# Foxo1 (Forkhead box protein O1), Rattus norvegicus

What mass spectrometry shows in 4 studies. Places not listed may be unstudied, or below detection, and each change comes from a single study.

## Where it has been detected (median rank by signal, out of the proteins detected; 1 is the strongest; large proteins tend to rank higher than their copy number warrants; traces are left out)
- ovary: no. 1500 of 2400 (1 study)
- INS-1E cells: no. 5500 of 10000 (1 study)
- neurointermediate lobe of pituitary: no. 5300 of 7800 (1 study)

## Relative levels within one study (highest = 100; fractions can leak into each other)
- fractions of INS-1E cells: cytoplasm 100, whole 40, membranes 16, nucleus 14

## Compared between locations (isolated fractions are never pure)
- cytoplasm vs total lysate, in Rattus norvegicus INS-1E cells: 2-fold higher (n=3)
- membrane fraction vs total lysate, in Rattus norvegicus INS-1E cells: 3.1-fold lower (n=3)

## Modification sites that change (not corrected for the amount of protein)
- S281 phosphorylation (G3V7R4): hyperosmotic stress vs untreated, in differentiated rat L6 myotubes: 1.6-fold higher (n=3)